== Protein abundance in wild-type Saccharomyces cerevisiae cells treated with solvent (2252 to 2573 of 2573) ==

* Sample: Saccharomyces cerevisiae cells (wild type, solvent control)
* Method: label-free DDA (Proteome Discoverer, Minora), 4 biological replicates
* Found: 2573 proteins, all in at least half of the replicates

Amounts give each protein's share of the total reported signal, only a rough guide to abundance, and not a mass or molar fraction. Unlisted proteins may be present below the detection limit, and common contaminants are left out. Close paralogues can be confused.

rank,gene name,abundance (ppm),seen in
2252,PIK1,6.7,4/4
2253,TAM41,6.7,4/4
2254,PCP1,6.7,4/4
2255,SHE9,6.7,4/4
2256,VPS54,6.6,4/4
2257,SYO1,6.6,4/4
2258,SAL1,6.5,4/4
2259,VTA1,6.5,4/4
2260,YNR040W,6.5,4/4
2261,RPL21A,6.5,4/4
2262,RPB9,6.4,2/4
2263,PIB2,6.4,4/4
2264,UBC7,6.4,4/4
2265,ZEO1,6.4,4/4
2266,MED1,6.4,4/4
2267,TRM44,6.3,3/4
2268,VMS1,6.3,4/4
2269,HYM1,6.3,4/4
2270,PRP9,6.3,3/4
2271,GLY1,6.3,4/4
2272,MCT1,6.3,4/4
2273,TCB2,6.2,4/4
2274,STP22,6.1,4/4
2275,EXO84,6.1,4/4
2276,ENV7,6.1,4/4
2277,STU2,6.1,4/4
2278,DRE2,6.1,4/4
2279,BCS1,6.1,4/4
2280,RPS29B,6.1,4/4
2281,TIM18,6.1,3/4
2282,SNC2,6,3/4
2283,IES3,6,4/4
2284,HMX1,6,4/4
2285,YSC83,6,3/4
2286,SPT15,6,4/4
2287,SPT8,6,4/4
2288,GLE2,6,3/4
2289,BMS1,5.9,4/4
2290,IMP2',5.9,4/4
2291,PEP12,5.9,4/4
2292,FMP30,5.9,4/4
2293,BNA7,5.9,4/4
2294,JSN1,5.9,3/4
2295,RSM10,5.9,4/4
2296,ARP5,5.9,3/4
2297,YAP1801,5.8,4/4
2298,VHS3,5.8,4/4
2299,CKS1,5.8,4/4
2300,CYC7,5.8,3/4
2301,VPS13,5.8,4/4
2302,ERG29,5.8,4/4
2303,YMR178W,5.8,3/4
2304,DBP6,5.7,4/4
2305,BET2,5.7,3/4
2306,PKH2,5.7,4/4
2307,STE20,5.7,4/4
2308,UTP20,5.7,4/4
2309,SWI6,5.7,3/4
2310,SRO7,5.6,4/4
2311,RTK1,5.6,3/4
2312,YFR045W,5.6,3/4
2313,SWA2,5.6,3/4
2314,XBP1,5.6,3/4
2315,MAM3,5.5,4/4
2316,SAM37,5.4,4/4
2317,BUD32,5.4,4/4
2318,VID22,5.4,4/4
2319,SEC11,5.4,4/4
2320,TAF7,5.4,4/4
2321,IBA57,5.4,4/4
2322,NOP14,5.4,3/4
2323,NOC3,5.4,4/4
2324,PKH1,5.4,3/4
2325,ATG3,5.3,4/4
2326,GPN3,5.3,4/4
2327,TLG2,5.3,4/4
2328,GCR2,5.2,4/4
2329,MCP1,5.2,4/4
2330,DIP5,5.2,3/4
2331,UTR1,5.1,4/4
2332,DNF1,5.1,3/4
2333,RPC19,5.1,3/4
2334,DDR48,5.1,4/4
2335,GRX7,5.1,3/4
2336,LCB4,5.1,3/4
2337,FAD1,5,3/4
2338,CKB2,5,3/4
2339,FCP1,5,4/4
2340,TDA2,5,4/4
2341,IMP4,5,3/4
2342,THI80,5,4/4
2343,PBA1,5,4/4
2344,HIR2,5,4/4
2345,SCM4,4.9,4/4
2346,YGR067C,4.9,4/4
2347,YCR016W,4.8,4/4
2348,SPC1,4.8,4/4
2349,RAM2,4.8,4/4
2350,SUA7,4.8,3/4
2351,PDS5,4.8,3/4
2352,ERG28,4.7,4/4
2353,RPL22B,4.7,3/4
2354,ERP2,4.7,2/4
2355,BOS1,4.7,3/4
2356,RIX1,4.7,4/4
2357,RHO4,4.6,4/4
2358,PAL1,4.6,4/4
2359,ICE2,4.6,4/4
2360,IMP3,4.6,4/4
2361,MDM10,4.5,3/4
2362,NMD2,4.5,4/4
2363,HAA1,4.5,3/4
2364,EFG1,4.5,3/4
2365,USO1,4.5,4/4
2366,MSR1,4.4,4/4
2367,EMA19,4.4,4/4
2368,GET2,4.4,4/4
2369,MRS1,4.4,4/4
2370,UBX6,4.4,4/4
2371,PRP19,4.4,4/4
2372,DPB4,4.3,3/4
2373,DPH1,4.3,4/4
2374,TUB4,4.3,3/4
2375,CTO1,4.2,4/4
2376,MOB1,4.2,4/4
2377,PIN3,4.2,4/4
2378,GDE1,4.2,3/4
2379,TFA2,4.1,4/4
2380,TGL5,4.1,4/4
2381,DFG5,4.1,4/4
2382,CTP1,4.1,4/4
2383,YHR127W,4.1,2/4
2384,YPT10,4.1,4/4
2385,RPO41,4.1,3/4
2386,SIR2,4.1,2/4
2387,PMT3,4.1,3/4
2388,HSP12,4.1,3/4
2389,TIM12,4.1,4/4
2390,YMR124W,4.1,3/4
2391,UFD4,4,4/4
2392,CEG1,4,4/4
2393,POL31,4,4/4
2394,NMD5,4,2/4
2395,ADR1,3.9,3/4
2396,BAP2,3.9,3/4
2397,MZM1,3.9,2/4
2398,YPR114W,3.8,4/4
2399,YIP5,3.8,3/4
2400,TEX1,3.8,4/4
2401,TFA1,3.8,4/4
2402,YUH1,3.7,3/4
2403,GEA2,3.7,4/4
2404,TFB1,3.7,4/4
2405,PAN6,3.6,3/4
2406,RNA14,3.6,3/4
2407,VAM7,3.6,3/4
2408,YNL320W,3.6,4/4
2409,TYW1,3.5,4/4
2410,HEM25,3.5,4/4
2411,NOT5,3.5,3/4
2412,FOB1,3.5,3/4
2413,ARP8,3.5,3/4
2414,IMA3,3.5,4/4
2415,SPB1,3.5,3/4
2416,PRM4,3.5,4/4
2417,RRP8,3.5,4/4
2418,TRL1,3.5,3/4
2419,DML1,3.5,4/4
2420,KTI12,3.4,4/4
2421,HHO1,3.4,4/4
2422,GRX5,3.4,3/4
2423,RFT1,3.4,3/4
2424,CDC123,3.3,3/4
2425,SEF1,3.3,3/4
2426,PHO89,3.3,4/4
2427,LDH1,3.3,4/4
2428,TIM8,3.3,2/4
2429,FAA3,3.3,4/4
2430,PUT4,3.3,3/4
2431,RTC5,3.2,4/4
2432,SEC72,3.2,2/4
2433,SDH5,3.2,3/4
2434,PHO91,3.2,4/4
2435,COG3,3.2,3/4
2436,CNS1,3.2,3/4
2437,NMA2,3.2,4/4
2438,CTS1,3.1,4/4
2439,AGC1,3.1,3/4
2440,ERP4,3.1,3/4
2441,MAL32,3.1,2/4
2442,PKC1,3.1,3/4
2443,PDR5,3.1,4/4
2444,RNT1,3.1,4/4
2445,YOR111W,3.1,3/4
2446,PPZ2,3.1,3/4
2447,COQ6,3.1,2/4
2448,DMA2,3,3/4
2449,FYV6,3,4/4
2450,ESBP6,3,3/4
2451,BET1,3,4/4
2452,KIN28,3,4/4
2453,JEM1,3,3/4
2454,VPS9,3,4/4
2455,JIP4,2.9,4/4
2456,TFC1,2.9,3/4
2457,NUT1,2.9,3/4
2458,VTI1,2.9,2/4
2459,ECM10,2.8,4/4
2460,IOC4,2.8,4/4
2461,KAP122,2.8,4/4
2462,SGD1,2.7,3/4
2463,PLP1,2.7,4/4
2464,RPP1,2.7,3/4
2465,HSV2,2.7,4/4
2466,TOP2,2.6,3/4
2467,BUD23,2.6,2/4
2468,SET2,2.6,4/4
2469,GEF1,2.6,4/4
2470,TFC4,2.6,4/4
2471,ERJ5,2.5,4/4
2472,SMF3,2.5,4/4
2473,GTR1,2.5,3/4
2474,SGF73,2.5,2/4
2475,PUS7,2.5,2/4
2476,SDO1,2.4,4/4
2477,MCM7,2.4,2/4
2478,YSH1,2.4,4/4
2479,CMR1,2.3,2/4
2480,RPC34,2.2,2/4
2481,MAK16,2.2,3/4
2482,GEP7,2.2,4/4
2483,EXP1,2.1,2/4
2484,SNC1,2.1,2/4
2485,PEF1,2,3/4
2486,GNP1,2,2/4
2487,URB2,2,4/4
2488,TYW3,2,4/4
2489,ECM1,2,3/4
2490,CYC2,1.9,3/4
2491,TRM9,1.9,2/4
2492,NUP170,1.9,3/4
2493,KSS1,1.9,4/4
2494,PSR1,1.8,3/4
2495,LAM6,1.8,3/4
2496,YGL039W,1.8,2/4
2497,ETP1,1.8,3/4
2498,PST1,1.8,2/4
2499,MUK1,1.7,3/4
2500,SNF6,1.7,2/4
2501,YPQ1,1.7,3/4
2502,GCN5,1.7,2/4
2503,YGK1,1.7,3/4
2504,FTR1,1.7,3/4
2505,RPL14A,1.7,2/4
2506,NSA2,1.7,3/4
2507,DIG1,1.6,2/4
2508,MTC3,1.6,2/4
2509,GPI14,1.6,2/4
2510,AFG2,1.6,2/4
2511,CTM1,1.6,2/4
2512,SLG1,1.5,2/4
2513,SRL2,1.5,3/4
2514,PDE1,1.5,4/4
2515,KAP114,1.5,2/4
2516,ORT1,1.5,3/4
2517,RET1,1.5,2/4
2518,ERV2,1.5,2/4
2519,SHO1,1.4,2/4
2520,PAM1,1.4,2/4
2521,ISA1,1.4,2/4
2522,RGC1,1.4,3/4
2523,GPN2,1.4,2/4
2524,COX1,1.4,3/4
2525,RPO31,1.4,3/4
2526,FMS1,1.4,3/4
2527,SNF12,1.3,2/4
2528,COQ3,1.3,3/4
2529,MOD5,1.3,2/4
2530,RAD51,1.3,3/4
2531,MDL1,1.3,2/4
2532,YBP2,1.3,4/4
2533,PAP2,1.3,4/4
2534,CWP1,1.3,2/4
2535,STB3,1.3,2/4
2536,PET112,1.2,2/4
2537,YLR352W,1.2,3/4
2538,SRB5,1.2,2/4
2539,TOS7,1.2,3/4
2540,COG7,1.2,2/4
2541,TGL3,1.1,2/4
2542,PGS1,1.1,3/4
2543,GUF1,1.1,2/4
2544,TPK3,1.1,4/4
2545,CHS1,1.1,2/4
2546,GEP3,1,3/4
2547,ALG14,1,3/4
2548,PTR2,1,2/4
2549,SET5,0.99,2/4
2550,FAR11,0.96,3/4
2551,ITC1,0.95,2/4
2552,CCA1,0.94,2/4
2553,SHE2,0.92,4/4
2554,AGP2,0.87,2/4
2555,ALG13,0.87,2/4
2556,ATG22,0.87,4/4
2557,NOC4,0.85,2/4
2558,AEP2,0.83,4/4
2559,HNT2,0.83,2/4
2560,SLK19,0.81,2/4
2561,YDL157C,0.78,3/4
2562,BIG1,0.65,2/4
2563,NCE103,0.64,2/4
2564,YOR283W,0.6,2/4
2565,BAP3,0.57,3/4
2566,DIE2,0.53,2/4
2567,FUS3,0.48,2/4
2568,RRP40,0.38,3/4
2569,PBP2,0.38,2/4
2570,YOR1,0.34,2/4
2571,CPA1,0.33,2/4
2572,EXG2,0.25,2/4
2573,GRX8,0.22,2/4